== Gallus gallus Uncharacterized protein (NEO1) ==

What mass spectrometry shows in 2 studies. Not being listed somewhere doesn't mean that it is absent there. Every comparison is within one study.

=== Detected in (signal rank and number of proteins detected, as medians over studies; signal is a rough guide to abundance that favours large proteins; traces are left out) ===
- brain | rank 690 of 6300 (1 study)

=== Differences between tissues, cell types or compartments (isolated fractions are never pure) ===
- Gallus gallus embryo cells; migrasomes (collagen) vs cell body: 2.9× higher (n=3)
- Gallus gallus embryo cells; migrasomes (trypsin) vs cell body: 2.6× higher (n=2)